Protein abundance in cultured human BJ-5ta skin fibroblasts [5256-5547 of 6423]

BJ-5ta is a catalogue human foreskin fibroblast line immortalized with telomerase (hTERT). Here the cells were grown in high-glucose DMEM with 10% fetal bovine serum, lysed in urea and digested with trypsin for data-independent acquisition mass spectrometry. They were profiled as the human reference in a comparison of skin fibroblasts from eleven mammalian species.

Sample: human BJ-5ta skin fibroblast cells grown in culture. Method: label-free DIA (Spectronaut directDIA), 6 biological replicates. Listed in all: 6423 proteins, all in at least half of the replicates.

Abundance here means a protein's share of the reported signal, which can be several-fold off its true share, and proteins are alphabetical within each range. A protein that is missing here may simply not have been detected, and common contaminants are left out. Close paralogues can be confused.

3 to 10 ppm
{"gene": "ABCC4", "protein name": "ATP-binding cassette sub-family C member 4"}
{"gene": "ABHD5", "protein name": "1-acylglycerol-3-phosphate O-acyltransferase ABHD5"}
{"gene": "ABT1", "protein name": "Activator of basal transcription 1"}
{"gene": "ADAM15", "protein name": "Disintegrin and metalloproteinase domain-containing protein 15"}
{"gene": "AGPAT5", "protein name": "1-acyl-sn-glycerol-3-phosphate acyltransferase epsilon"}
{"gene": "AIFM2", "protein name": "Ferroptosis suppressor protein 1"}
{"gene": "AK4", "protein name": "Adenylate kinase 4, mitochondrial"}
{"gene": "ANAPC16", "protein name": "Anaphase-promoting complex subunit 16"}
{"gene": "ARAF", "protein name": "Serine/threonine-protein kinase A-Raf"}
{"gene": "ATRN", "protein name": "Attractin"}
{"gene": "AURKA", "protein name": "Aurora kinase A"}
{"gene": "BAG1", "protein name": "BAG family molecular chaperone regulator 1"}
{"gene": "BCKDK", "protein name": "Branched-chain alpha-ketoacid dehydrogenase kinase"}
{"gene": "C1D", "protein name": "Nuclear nucleic acid-binding protein C1D"}
{"gene": "C1GALT1", "protein name": "Glycoprotein-N-acetylgalactosamine 3-beta-galactosyltransferase 1"}
{"gene": "C1orf50", "protein name": "Uncharacterized protein C1orf50"}
{"gene": "CBLL1", "protein name": "E3 ubiquitin-protein ligase Hakai"}
{"gene": "CCDC59", "protein name": "Thyroid transcription factor 1-associated protein 26"}
{"gene": "CCDC85C", "protein name": "Coiled-coil domain-containing protein 85C"}
{"gene": "CCM2", "protein name": "Cerebral cavernous malformations 2 protein"}
{"gene": "CEP85", "protein name": "Centrosomal protein of 85 kDa"}
{"gene": "CHPF", "protein name": "Chondroitin sulfate synthase 2"}
{"gene": "CHRAC1", "protein name": "Chromatin accessibility complex protein 1"}
{"gene": "COMMD1", "protein name": "COMM domain-containing protein 1"}
{"gene": "CTBS", "protein name": "Di-N-acetylchitobiase"}
{"gene": "CYP2U1", "protein name": "Cytochrome P450 2U1"}
{"gene": "DCAF11", "protein name": "DDB1- and CUL4-associated factor 11"}
{"gene": "DDX28", "protein name": "Probable ATP-dependent RNA helicase DDX28"}
{"gene": "DNAJC5", "protein name": "DnaJ homolog subfamily C member 5"}
{"gene": "DPAGT1", "protein name": "UDP-N-acetylglucosamine--dolichyl-phosphate N-acetylglucosaminephosphotransferase"}
{"gene": "DPF3", "protein name": "Zinc finger protein DPF3"}
{"gene": "DTNBP1", "protein name": "Dysbindin"}
{"gene": "ELL", "protein name": "RNA polymerase II elongation factor ELL"}
{"gene": "EMC9", "protein name": "ER membrane protein complex subunit 9"}
{"gene": "ENSP00000397580.2", "protein name": ""}
{"gene": "ENSP00000453969.1", "protein name": ""}
{"gene": "ENSP00000481375.1", "protein name": ""}
{"gene": "ENSP00000484736.1", "protein name": ""}
{"gene": "EREG", "protein name": "Proepiregulin"}
{"gene": "EVA1B", "protein name": "Protein eva-1 homolog B"}
{"gene": "EXOC6", "protein name": "Exocyst complex component 6"}
{"gene": "FBXW8", "protein name": "F-box/WD repeat-containing protein 8"}
{"gene": "FGFR1", "protein name": "Fibroblast growth factor receptor 1"}
{"gene": "FLT1", "protein name": "Vascular endothelial growth factor receptor 1"}
{"gene": "FRMD8", "protein name": "FERM domain-containing protein 8"}
{"gene": "GATB", "protein name": "Glutamyl-tRNA(Gln) amidotransferase subunit B, mitochondrial"}
{"gene": "GEM", "protein name": "GTP-binding protein GEM"}
{"gene": "GGA3", "protein name": "ADP-ribosylation factor-binding protein GGA3"}
{"gene": "GLMP", "protein name": "Glycosylated lysosomal membrane protein"}
{"gene": "GMEB2", "protein name": "Glucocorticoid modulatory element-binding protein 2"}
{"gene": "GPRC5A", "protein name": "Retinoic acid-induced protein 3"}
{"gene": "GUF1", "protein name": "Translation factor GUF1, mitochondrial"}
{"gene": "HAUS7", "protein name": "HAUS augmin-like complex subunit 7"}
{"gene": "HLA-E", "protein name": "HLA class I histocompatibility antigen, alpha chain E"}
{"gene": "INPP5A", "protein name": "Inositol polyphosphate-5-phosphatase A"}
{"gene": "INTS12", "protein name": "Integrator complex subunit 12"}
{"gene": "IRAG1", "protein name": "Inositol 1,4,5-triphosphate receptor associated 1"}
{"gene": "LRP10", "protein name": "Low-density lipoprotein receptor-related protein 10"}
{"gene": "MADD", "protein name": "MAP kinase-activating death domain protein"}
{"gene": "MAFG", "protein name": "Transcription factor MafG"}
{"gene": "MAPKAPK3", "protein name": "MAP kinase-activated protein kinase 3"}
{"gene": "MBLAC1", "protein name": "Metallo-beta-lactamase domain-containing protein 1"}
{"gene": "MED16", "protein name": "Mediator of RNA polymerase II transcription subunit 16"}
{"gene": "MSH3", "protein name": "DNA mismatch repair protein Msh3"}
{"gene": "MTARC2", "protein name": "Mitochondrial amidoxime reducing component 2"}
{"gene": "MTIF2", "protein name": "Translation initiation factor IF-2, mitochondrial"}
{"gene": "MYO19", "protein name": "Unconventional myosin-XIX"}
{"gene": "NAXD", "protein name": "ATP-dependent (S)-NAD(P)H-hydrate dehydratase"}
{"gene": "NCOA3", "protein name": "Nuclear receptor coactivator 3"}
{"gene": "NMRAL1", "protein name": "NmrA-like family domain-containing protein 1"}
{"gene": "NOA1", "protein name": "Nitric oxide-associated protein 1"}
{"gene": "NTM", "protein name": "Neurotrimin"}
{"gene": "OSBPL1A", "protein name": "Oxysterol-binding protein-related protein 1"}
{"gene": "OSBPL2", "protein name": "Oxysterol-binding protein-related protein 2"}
{"gene": "OSTM1", "protein name": "Osteopetrosis-associated transmembrane protein 1"}
{"gene": "PCF11", "protein name": "Pre-mRNA cleavage complex 2 protein Pcf11"}
{"gene": "PDZD11", "protein name": "PDZ domain-containing protein 11"}
{"gene": "PLA2G4A", "protein name": "Cytosolic phospholipase A2"}
{"gene": "PLCD1", "protein name": "1-phosphatidylinositol 4,5-bisphosphate phosphodiesterase delta-1"}
{"gene": "PLEKHA1", "protein name": "Pleckstrin homology domain-containing family A member 1"}
{"gene": "PNMA1", "protein name": "Paraneoplastic antigen Ma1"}
{"gene": "POLR2K", "protein name": "DNA-directed RNA polymerases I, II, and III subunit RPABC4"}
{"gene": "PPOX", "protein name": "Protoporphyrinogen oxidase"}
{"gene": "PPP4R3B", "protein name": "Serine/threonine-protein phosphatase 4 regulatory subunit 3B"}
{"gene": "PRMT7", "protein name": "Protein arginine N-methyltransferase 7"}
{"gene": "PRXL2B", "protein name": "Prostamide/prostaglandin F synthase"}
{"gene": "PSRC1", "protein name": "Proline/serine-rich coiled-coil protein 1"}
{"gene": "PTGR2", "protein name": "Prostaglandin reductase 2"}
{"gene": "PTX3", "protein name": "Pentraxin-related protein PTX3"}
{"gene": "PXDC1", "protein name": "PX domain-containing protein 1"}
{"gene": "RAB2B", "protein name": "Ras-related protein Rab-2B"}
{"gene": "RAB31", "protein name": "Ras-related protein Rab-31"}
{"gene": "RAB43", "protein name": "Ras-related protein Rab-43"}
{"gene": "RAB9A", "protein name": "Ras-related protein Rab-9A"}
{"gene": "RAD1", "protein name": "Cell cycle checkpoint protein RAD1"}
{"gene": "RCN3", "protein name": "Reticulocalbin-3"}
{"gene": "RPS6KB1", "protein name": "Ribosomal protein S6 kinase beta-1"}
{"gene": "SDC2", "protein name": "Syndecan-2"}
{"gene": "SECISBP2L", "protein name": "Selenocysteine insertion sequence-binding protein 2-like"}
{"gene": "SLC16A7", "protein name": "Monocarboxylate transporter 2"}
{"gene": "SLC30A9", "protein name": "Proton-coupled zinc antiporter SLC30A9, mitochondrial"}
{"gene": "SLMAP", "protein name": "Sarcolemmal membrane-associated protein"}
{"gene": "SMG7", "protein name": "Nonsense-mediated mRNA decay factor SMG7"}
{"gene": "SNIP1", "protein name": "Smad nuclear-interacting protein 1"}
{"gene": "SPRYD3", "protein name": "SPRY domain-containing protein 3"}
{"gene": "SSBP2", "protein name": "Single-stranded DNA-binding protein 2"}
{"gene": "TARBP2", "protein name": "RISC-loading complex subunit TARBP2"}
{"gene": "TBC1D4", "protein name": "TBC1 domain family member 4"}
{"gene": "TENT4B", "protein name": "Terminal nucleotidyltransferase 4B"}
{"gene": "TFPI", "protein name": "Tissue factor pathway inhibitor"}
{"gene": "TFPI2", "protein name": "Tissue factor pathway inhibitor 2"}
{"gene": "TMOD1", "protein name": "Tropomodulin-1"}
{"gene": "TRAM2", "protein name": "Translocating chain-associated membrane protein 2"}
{"gene": "TTC38", "protein name": "Tetratricopeptide repeat protein 38"}
{"gene": "TUSC3", "protein name": "Dolichyl-diphosphooligosaccharide--protein glycosyltransferase subunit TUSC3"}
{"gene": "UBE2F", "protein name": "NEDD8-conjugating enzyme UBE2F"}
{"gene": "UTP23", "protein name": "rRNA-processing protein UTP23 homolog"}
{"gene": "VMA12", "protein name": "Vacuolar ATPase assembly protein VMA12"}
{"gene": "ZEB1", "protein name": "Zinc finger E-box-binding homeobox 1"}
{"gene": "ZMAT2", "protein name": "Zinc finger matrin-type protein 2"}
{"gene": "ZNF143", "protein name": "Zinc finger protein 143"}

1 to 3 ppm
{"gene": "ACSS3", "name": "Acyl-CoA synthetase short-chain family member 3, mitochondrial"}
{"gene": "ACTR6", "name": "Actin-related protein 6"}
{"gene": "AGTRAP", "name": "Type-1 angiotensin II receptor-associated protein"}
{"gene": "AHDC1", "name": "Transcription factor Gibbin"}
{"gene": "AIRIM", "name": "AFG2-interacting ribosome maturation factor"}
{"gene": "ALG12", "name": "Dol-P-Man:Man(7)GlcNAc(2)-PP-Dol alpha-1,6-mannosyltransferase"}
{"gene": "ANKRD52", "name": "Serine/threonine-protein phosphatase 6 regulatory ankyrin repeat subunit C"}
{"gene": "APBB2", "name": "Amyloid beta precursor protein binding family B member 2"}
{"gene": "ARHGAP31", "name": "Rho GTPase-activating protein 31"}
{"gene": "ARID4B", "name": "AT-rich interactive domain-containing protein 4B"}
{"gene": "AS3MT", "name": "Arsenite methyltransferase"}
{"gene": "ATF2", "name": "Cyclic AMP-dependent transcription factor ATF-2"}
{"gene": "ATG13", "name": "Autophagy-related protein 13"}
{"gene": "ATP11B", "name": "Phospholipid-transporting ATPase IF"}
{"gene": "BAIAP2L1", "name": "BAR/IMD domain-containing adapter protein 2-like 1"}
{"gene": "BCAM", "name": "Basal cell adhesion molecule"}
{"gene": "BRI3BP", "name": "BRI3-binding protein"}
{"gene": "C1QTNF3", "name": "Complement C1q tumor necrosis factor-related protein 3"}
{"gene": "CACNB3", "name": "Voltage-dependent L-type calcium channel subunit beta-3"}
{"gene": "CAMSAP1", "name": "Calmodulin-regulated spectrin-associated protein 1"}
{"gene": "CARNMT1", "name": "Carnosine N-methyltransferase"}
{"gene": "CASC3", "name": "Protein CASC3"}
{"gene": "CCDC134", "name": "Coiled-coil domain-containing protein 134"}
{"gene": "CCNB2", "name": "G2/mitotic-specific cyclin-B2"}
{"gene": "CCNY", "name": "Cyclin-Y"}
{"gene": "CDR2L", "name": "Cerebellar degeneration-related protein 2-like"}
{"gene": "CENPK", "name": "Centromere protein K"}
{"gene": "CEP89", "name": "Centrosomal protein of 89 kDa"}
{"gene": "CLN6", "name": "Ceroid-lipofuscinosis neuronal protein 6"}
{"gene": "COL16A1", "name": "Collagen alpha-1(XVI) chain"}
{"gene": "CORO2B", "name": "Coronin-2B"}
{"gene": "COX7B", "name": "Cytochrome c oxidase subunit 7B, mitochondrial"}
{"gene": "CPTP", "name": "Ceramide-1-phosphate transfer protein"}
{"gene": "CRIP2", "name": "Cysteine-rich protein 2"}
{"gene": "CTU1", "name": "Cytoplasmic tRNA 2-thiolation protein 1"}
{"gene": "CWC25", "name": "Pre-mRNA-splicing factor CWC25 homolog"}
{"gene": "DCAF1", "name": "DDB1- and CUL4-associated factor 1"}
{"gene": "DDA1", "name": "DET1- and DDB1-associated protein 1"}
{"gene": "DDX55", "name": "ATP-dependent RNA helicase DDX55"}
{"gene": "DGKZ", "name": "Diacylglycerol kinase zeta"}
{"gene": "DGLUCY", "name": "D-glutamate cyclase, mitochondrial"}
{"gene": "DIP2C", "name": "Disco-interacting protein 2 homolog C"}
{"gene": "DNAJB14", "name": "DnaJ homolog subfamily B member 14"}
{"gene": "DNAJC1", "name": "DnaJ homolog subfamily C member 1"}
{"gene": "DSCC1", "name": "Sister chromatid cohesion protein DCC1"}
{"gene": "DYM", "name": "Dymeclin"}
{"gene": "ECT2", "name": "Protein ECT2"}
{"gene": "ELP4", "name": "Elongator complex protein 4"}
{"gene": "EMSY", "name": "BRCA2-interacting transcriptional repressor EMSY"}
{"gene": "ENOSF1", "name": "Mitochondrial enolase superfamily member 1"}
{"gene": "ENSP00000385521.3", "name": ""}
{"gene": "ENSP00000411902.1", "name": ""}
{"gene": "ENSP00000425923.1", "name": ""}
{"gene": "ENSP00000437593.1", "name": ""}
{"gene": "ERCC5", "name": "DNA excision repair protein ERCC-5"}
{"gene": "EXTL2", "name": "Exostosin-like 2"}
{"gene": "FADS3", "name": "Fatty acid desaturase 3"}
{"gene": "FAIM", "name": "Fas apoptotic inhibitory molecule 1"}
{"gene": "FAM169A", "name": "Soluble lamin-associated protein of 75 kDa"}
{"gene": "FDX2", "name": "Ferredoxin-2, mitochondrial"}
{"gene": "FIG4", "name": "Polyphosphoinositide phosphatase"}
{"gene": "FPGS", "name": "Folylpolyglutamate synthase, mitochondrial"}
{"gene": "GBP2", "name": "Guanylate-binding protein 2"}
{"gene": "GGA2", "name": "ADP-ribosylation factor-binding protein GGA2"}
{"gene": "GGT7", "name": "Glutathione hydrolase 7"}
{"gene": "GMEB1", "name": "Glucocorticoid modulatory element-binding protein 1"}
{"gene": "GNA12", "name": "Guanine nucleotide-binding protein subunit alpha-12"}
{"gene": "GNG5", "name": "Guanine nucleotide-binding protein G(I)/G(S)/G(O) subunit gamma-5"}
{"gene": "GPR176", "name": "G-protein coupled receptor 176"}
{"gene": "HAUS3", "name": "HAUS augmin-like complex subunit 3"}
{"gene": "HDDC3", "name": "Guanosine-3',5'-bis(diphosphate) 3'-pyrophosphohydrolase MESH1"}
{"gene": "HLTF", "name": "Helicase-like transcription factor"}
{"gene": "IFRD2", "name": "Interferon-related developmental regulator 2"}
{"gene": "IGF1", "name": "Insulin-like growth factor 1"}
{"gene": "IGFBP2", "name": "Insulin-like growth factor-binding protein 2"}
{"gene": "IQSEC2", "name": "IQ motif and SEC7 domain-containing protein 2"}
{"gene": "KATNB1", "name": "Katanin p80 WD40 repeat-containing subunit B1"}
{"gene": "KNL1", "name": "Outer kinetochore KNL1 complex subunit KNL1"}
{"gene": "KNOP1", "name": "Lysine-rich nucleolar protein 1"}
{"gene": "KYAT1", "name": "Kynurenine--oxoglutarate transaminase 1"}
{"gene": "LDLRAP1", "name": "Low density lipoprotein receptor adapter protein 1"}
{"gene": "LPAR1", "name": "Lysophosphatidic acid receptor 1"}
{"gene": "LPCAT3", "name": "Lysophospholipid acyltransferase 5"}
{"gene": "LRCH2", "name": "Leucine-rich repeat and calponin homology domain-containing protein 2"}
{"gene": "MCL1", "name": "Induced myeloid leukemia cell differentiation protein Mcl-1"}
{"gene": "MED19", "name": "Mediator of RNA polymerase II transcription subunit 19"}
{"gene": "MED25", "name": "Mediator of RNA polymerase II transcription subunit 25"}
{"gene": "MED27", "name": "Mediator of RNA polymerase II transcription subunit 27"}
{"gene": "MEN1", "name": "Menin"}
{"gene": "METTL5", "name": "rRNA N(6)-adenosine-methyltransferase METTL5"}
{"gene": "MGRN1", "name": "E3 ubiquitin-protein ligase MGRN1"}
{"gene": "MICALL2", "name": "MICAL-like protein 2"}
{"gene": "MICOS13", "name": "MICOS complex subunit MIC13"}
{"gene": "MORC2", "name": "ATPase MORC2"}
{"gene": "MRPS10", "name": "Small ribosomal subunit protein uS10m"}
{"gene": "NABP2", "name": "SOSS complex subunit B1"}
{"gene": "NANP", "name": "N-acylneuraminate-9-phosphatase"}
{"gene": "NBR1", "name": "Next to BRCA1 gene 1 protein"}
{"gene": "NDOR1", "name": "NADPH-dependent diflavin oxidoreductase 1"}
{"gene": "NDUFAF1", "name": "Complex I intermediate-associated protein 30, mitochondrial"}
{"gene": "NEDD8", "name": "Ubiquitin-like protein NEDD8"}
{"gene": "NHSL3", "name": "NHS-like protein 3"}
{"gene": "NID1", "name": "Nidogen-1"}
{"gene": "ODF2", "name": "Outer dense fiber protein 2"}
{"gene": "PAM", "name": "Peptidyl-glycine alpha-amidating monooxygenase"}
{"gene": "PCBD1", "name": "Pterin-4-alpha-carbinolamine dehydratase"}
{"gene": "PCIF1", "name": "mRNA (2'-O-methyladenosine-N(6)-)-methyltransferase"}
{"gene": "PEX16", "name": "Peroxisomal membrane protein PEX16"}
{"gene": "PHAF1", "name": "Phagosome assembly factor 1"}
{"gene": "PHF2", "name": "Lysine-specific demethylase PHF2"}
{"gene": "PIGG", "name": "GPI ethanolamine phosphate transferase 2, catalytic subunit"}
{"gene": "PIGU", "name": "GPI-anchor transamidase component PIGU"}
{"gene": "PITPNC1", "name": "Cytoplasmic phosphatidylinositol transfer protein 1"}
{"gene": "PLPP3", "name": "Phospholipid phosphatase 3"}
{"gene": "POLR3A", "name": "DNA-directed RNA polymerase III subunit RPC1"}
{"gene": "POLR3B", "name": "DNA-directed RNA polymerase III subunit RPC2"}
{"gene": "PPCDC", "name": "Phosphopantothenoylcysteine decarboxylase"}
{"gene": "PPDPF", "name": "Pancreatic progenitor cell differentiation and proliferation factor"}
{"gene": "PRKAR1B", "name": "cAMP-dependent protein kinase type I-beta regulatory subunit"}
{"gene": "PRPF18", "name": "Pre-mRNA-splicing factor 18"}
{"gene": "QNG1", "name": "Queuosine 5'-phosphate N-glycosylase/hydrolase"}
{"gene": "R3HDM1", "name": "R3H domain-containing protein 1"}
{"gene": "RAPGEF2", "name": "Rap guanine nucleotide exchange factor 2"}
{"gene": "RELB", "name": "Transcription factor RelB"}
{"gene": "RETREG2", "name": "Reticulophagy regulator 2"}
{"gene": "RGP1", "name": "RAB6A-GEF complex partner protein 2"}
{"gene": "RPAP2", "name": "Putative RNA polymerase II subunit B1 CTD phosphatase RPAP2"}
{"gene": "RSL24D1", "name": "Probable ribosome biogenesis protein RLP24"}
{"gene": "RUNX2", "name": "Runt-related transcription factor 2"}
{"gene": "SACS", "name": "Sacsin"}
{"gene": "SERINC3", "name": "Serine incorporator 3"}
{"gene": "SESTD1", "name": "SEC14 domain and spectrin repeat-containing protein 1"}
{"gene": "SETDB1", "name": "Histone-lysine N-methyltransferase SETDB1"}
{"gene": "SGCB", "name": "Beta-sarcoglycan"}
{"gene": "SIX4", "name": "Homeobox protein SIX4"}
{"gene": "SKA1", "name": "SKA complex subunit 1"}
{"gene": "SKP2", "name": "S-phase kinase-associated protein 2"}
{"gene": "SLBP", "name": "Histone RNA hairpin-binding protein"}
{"gene": "SLC20A2", "name": "Sodium-dependent phosphate transporter 2"}
{"gene": "SLC35E1", "name": "Solute carrier family 35 member E1"}
{"gene": "SLC6A6", "name": "Sodium- and chloride-dependent taurine transporter"}
{"gene": "SOS1", "name": "Son of sevenless homolog 1"}
{"gene": "SPINDOC", "name": "Spindlin interactor and repressor of chromatin-binding protein"}
{"gene": "TAF4", "name": "Transcription initiation factor TFIID subunit 4"}
{"gene": "TANK", "name": "TRAF family member-associated NF-kappa-B activator"}
{"gene": "TAX1BP1", "name": "Tax1-binding protein 1"}
{"gene": "TENM3", "name": "Teneurin-3"}
{"gene": "TIMM10B", "name": "Mitochondrial import inner membrane translocase subunit Tim10 B"}
{"gene": "TIMMDC1", "name": "Complex I assembly factor TIMMDC1, mitochondrial"}
{"gene": "TMEM181", "name": "Transmembrane protein 181"}
{"gene": "TMEM237", "name": "Transmembrane protein 237"}
{"gene": "TOP3B", "name": "DNA topoisomerase 3-beta-1"}
{"gene": "TRAPPC10", "name": "Trafficking protein particle complex subunit 10"}
{"gene": "TRAPPC2/TRAPPC2B", "name": "Trafficking protein particle complex subunit 2"}
{"gene": "TRPM4", "name": "Transient receptor potential cation channel subfamily M member 4"}
{"gene": "TSC1", "name": "Hamartin"}
{"gene": "TXN2", "name": "Thioredoxin, mitochondrial"}
{"gene": "TXNL4A", "name": "Thioredoxin-like protein 4A"}
{"gene": "UBR3", "name": "E3 ubiquitin-protein ligase UBR3"}
{"gene": "UNK", "name": "RING finger protein unkempt homolog"}
{"gene": "UQCC1", "name": "Ubiquinol-cytochrome c reductase complex assembly factor 1"}
{"gene": "USP28", "name": "Ubiquitin carboxyl-terminal hydrolase 28"}
{"gene": "VTI1A", "name": "Vesicle transport through interaction with t-SNAREs homolog 1A"}
{"gene": "WASF1", "name": "Actin-binding protein WASF1"}
{"gene": "WASF3", "name": "Actin-binding protein WASF3"}
{"gene": "WDFY2", "name": "WD repeat and FYVE domain-containing protein 2"}
{"gene": "WDR7", "name": "WD repeat-containing protein 7"}
{"gene": "ZC3HAV1L", "name": "Zinc finger CCCH-type antiviral protein 1-like"}
{"gene": "ZCRB1", "name": "Zinc finger CCHC-type and RNA-binding motif-containing protein 1"}
{"gene": "ZDHHC13", "name": "Palmitoyltransferase ZDHHC13"}
{"gene": "ZNHIT3", "name": "Zinc finger HIT domain-containing protein 3"}